# Proteome differences between villi and crypts of the mouse ileum (1 to 165 of 495)

Villi and crypts were laser-microdissected from ileal sections of adult C57BL mice pair-fed an isocaloric control liquid diet for eight weeks. Crypts house stem cells, dividing progenitors and Paneth cells. Villi carry differentiated enterocytes that absorb nutrients through the brush border.

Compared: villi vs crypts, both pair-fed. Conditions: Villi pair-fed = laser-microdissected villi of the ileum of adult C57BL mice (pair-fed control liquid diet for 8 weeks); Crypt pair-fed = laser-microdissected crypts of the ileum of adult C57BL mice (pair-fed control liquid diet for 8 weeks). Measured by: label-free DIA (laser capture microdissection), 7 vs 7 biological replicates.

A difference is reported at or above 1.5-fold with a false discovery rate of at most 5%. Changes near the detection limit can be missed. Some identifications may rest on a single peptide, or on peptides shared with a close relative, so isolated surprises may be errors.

Of 3723 proteins tested, 283 were higher and 212 lower in “Villi pair-fed” than in “Crypt pair-fed”.

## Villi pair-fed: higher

| gene | fold change | replicates agreeing |
| --- | --- | --- |
| Slc6a19 | 16-fold | 6/7 |
| Cyp4v2 | 12-fold | 7/7 |
| Tmigd1 | 12-fold | 7/7 |
| Iap | 10-fold | 7/7 |
| Ggt1 | 9.7-fold | 6/7 |
| Mogat2 | 8.2-fold | 7/7 |
| Mttp | 8-fold | 7/7 |
| Mpp1 | 7.9-fold | 7/7 |
| Xpnpep2 | 7.7-fold | 6/6 |
| Enpep | 7.4-fold | 7/7 |
| Dpep1 | 6.8-fold | 6/7 |
| Krt20 | 6.8-fold | 6/6 |
| Agmo | 6.5-fold | 7/7 |
| Naaladl1 | 6.3-fold | 6/7 |
| Cdhr5 | 5.9-fold | 7/7 |
| Ces2e | 5.9-fold | 7/7 |
| Ace2 | 5.9-fold | 7/7 |
| Cyp4f14 | 5.8-fold | 6/6 |
| Slc2a9 | 5.7-fold | 7/7 |
| Apob | 5.5-fold | 7/7 |
| Sult1d1 | 5.2-fold | 7/7 |
| Nmes1 | 5.2-fold | 6/6 |
| Bcl2l15 | 5.1-fold | 7/7 |
| Abhd3 | 5.1-fold | 6/7 |
| Mfsd9 | 5.1-fold | 6/6 |
| Cyp2d26 | 5.1-fold | 6/7 |
| Slc3a1 | 5.1-fold | 7/7 |
| Cdhr2 | 5.1-fold | 7/7 |
| Mep1b | 5.1-fold | 6/7 |
| Arg2 | 5-fold | 6/6 |
| Acsl5 | 5-fold | 6/7 |
| Slc27a4 | 5-fold | 7/7 |
| Tmem120a | 4.8-fold | 7/7 |
| Slc44a4 | 4.8-fold | 7/7 |
| Soat2 | 4.7-fold | 6/6 |
| Slc5a4a | 4.7-fold | 7/7 |
| Apoc3 | 4.6-fold | 7/7 |
| Fmo4 | 4.5-fold | 7/7 |
| Cndp2 | 4.5-fold | 7/7 |
| Ace | 4.5-fold | 6/6 |
| Heph | 4.4-fold | 7/7 |
| Hsd17b2 | 4.4-fold | 7/7 |
| Fabp2 | 4.3-fold | 7/7 |
| Clec2h/Clec2i | 4.2-fold | 5/5 |
| Ces2c | 4.2-fold | 6/6 |
| Fmo5 | 4.2-fold | 6/7 |
| Emb | 4.2-fold | 7/7 |
| Chp1 | 4.2-fold | 7/7 |
| Tmem82 | 4.1-fold | 5/5 |
| Clcn2 | 4.1-fold | 6/6 |
| Arhgap18 | 4.1-fold | 6/6 |
| Slc7a7 | 4-fold | 7/7 |
| Fgd4 | 4-fold | 7/7 |
| Rhob | 4-fold | 7/7 |
| Slc5a1 | 4-fold | 6/7 |
| Abhd6 | 4-fold | 6/7 |
| Slc5a8 | 4-fold | 7/7 |
| Slc9c1 | 3.9-fold | 6/7 |
| Pm20d1 | 3.9-fold | 6/6 |
| Dgat1 | 3.9-fold | 7/7 |
| Tkfc | 3.9-fold | 7/7 |
| Hkdc1 | 3.9-fold | 6/7 |
| Abcb11 | 3.7-fold | 7/7 |
| Gimap4 | 3.7-fold | 7/7 |
| Papss2 | 3.7-fold | 7/7 |

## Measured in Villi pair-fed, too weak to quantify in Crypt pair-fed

| gene | replicates detected |
| --- | --- |
| Ifit1 | 6/7 |
| Mme | 7/7 |
| Cd82 | 7/7 |
| Cyp3a25 | 7/7 |
| Vnn1 | 6/7 |
| Slc13a2 | 7/7 |
| Nat8f5 | 6/7 |
| Lrrc19 | 7/7 |
| Nat8 | 6/7 |
| Nos2 | 6/7 |
| Asah2 | 6/7 |
| Nudt4 | 7/7 |
| Lpin2 | 7/7 |
| Rab11fip3 | 6/7 |
| Eng | 6/7 |
| Gsta2/Gsta1 | 7/7 |
| Treh | 6/7 |
| Rbp2 | 6/7 |
| Nat2 | 6/7 |
| Phlpp2 | 6/7 |
| Tesk2 | 7/7 |
| Slc5a11 | 6/7 |
| Btnl2 | 6/7 |
| Sdr39u1 | 6/7 |
| Slc16a3 | 6/7 |
| Zfyve1 | 6/7 |
| Mmaa | 6/7 |
| Daam2 | 6/7 |
| Oasl1 | 6/7 |
| Samd9l | 6/7 |
| Slc43a2 | 6/7 |
| Bst1 | 6/7 |

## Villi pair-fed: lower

| gene | fold change | replicates agreeing |
| --- | --- | --- |
| Itln1 | 32-fold | 7/7 |
| Defa20 | 21-fold | 6/6 |
| Defa29 | 17-fold | 2/2 |
| Mptx1 | 14-fold | 7/7 |
| Eln | 8.1-fold | 7/7 |
| Prelp | 7.1-fold | 2/2 |
| Fbln5 | 6-fold | 2/2 |
| Fads2 | 5.9-fold | 6/6 |
| Slc12a2 | 5.4-fold | 7/7 |
| Postn | 5.3-fold | 7/7 |
| Nol11 | 5.2-fold | 6/6 |
| Nolc1 | 4.8-fold | 7/7 |
| Rpf2 | 4.4-fold | 3/3 |
| Top2a | 4.1-fold | 5/5 |
| Fmo2 | 3.9-fold | 7/7 |
| Utp20 | 3.9-fold | 7/7 |
| Dmbt1 | 3.9-fold | 7/7 |
| Rab3a | 3.8-fold | 4/4 |
| Xrn1 | 3.6-fold | 7/7 |
| Nat10 | 3.5-fold | 7/7 |
| Lamb2 | 3.4-fold | 7/7 |
| Rsl1d1 | 3.4-fold | 7/7 |
| Dcn | 3.4-fold | 7/7 |
| Epx | 3.3-fold | 7/7 |
| Slc1a5 | 3.2-fold | 7/7 |
| Brix1 | 3.2-fold | 6/7 |
| Rrp15 | 3.2-fold | 4/4 |
| Pdlim3 | 3.2-fold | 6/6 |
| Arid3b | 3.2-fold | 5/5 |
| Dpt | 3.1-fold | 6/6 |
| Pcm1 | 3.1-fold | 5/5 |
| Dnmt1 | 3.1-fold | 4/4 |
| Paics | 3.1-fold | 3/3 |
| Cad | 3.1-fold | 7/7 |
| Marcks | 3-fold | 7/7 |
| Actg2 | 3-fold | 6/6 |
| Tagln | 3-fold | 6/6 |
| Nop2 | 3-fold | 7/7 |
| Kpna2 | 3-fold | 3/3 |
| Prxl2a | 2.9-fold | 7/7 |
| Pold1 | 2.9-fold | 3/3 |
| Mcm3 | 2.9-fold | 7/7 |
| Ddx24 | 2.9-fold | 6/6 |
| Ebna1bp2 | 2.9-fold | 6/6 |
| Npm1 | 2.8-fold | 7/7 |
| Mybbp1a | 2.8-fold | 7/7 |
| Ubtf | 2.8-fold | 7/7 |
| Soat1 | 2.8-fold | 6/6 |
| Wdr43 | 2.8-fold | 6/6 |
| Imp3 | 2.7-fold | 5/6 |
| Rpl7l1 | 2.7-fold | 5/5 |
| Hsd11b1 | 2.7-fold | 7/7 |
| Rpl10l/Rpl10 | 2.7-fold | 6/6 |
| Pes1 | 2.7-fold | 6/6 |
| Tbl3 | 2.7-fold | 4/4 |
| Slc29a1 | 2.7-fold | 6/6 |
| Utp6 | 2.7-fold | 5/6 |
| Snu13 | 2.7-fold | 7/7 |
| Smc4 | 2.6-fold | 7/7 |
| Utp3 | 2.6-fold | 3/3 |
| Wdr3 | 2.6-fold | 2/2 |
| Mcm7 | 2.5-fold | 7/7 |
| Lum | 2.5-fold | 6/7 |
| Ncapd2 | 2.5-fold | 6/6 |
| Cdc23 | 2.4-fold | 5/5 |

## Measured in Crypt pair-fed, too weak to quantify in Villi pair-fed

| gene name | replicates detected |
| --- | --- |
| Ccdc86 | 7/7 |
| Rfc3 | 7/7 |
| Serinc3 | 6/7 |

Villi are richer in brush-border hydrolases and transporters (alkaline phosphatase, dipeptidase 1, B0AT1, SGLT1) and in lipid-absorption proteins such as Mogat2, Mttp and ApoB. Crypts show Paneth-cell products (α-defensins, intelectin-1a) and proliferation or ribosome-biogenesis proteins such as topoisomerase 2α and Nolc1. Elastin, decorin, periostin and smooth-muscle myosin are also higher in crypt captures, probably reflecting underlying connective tissue and muscle taken along with the crypt base.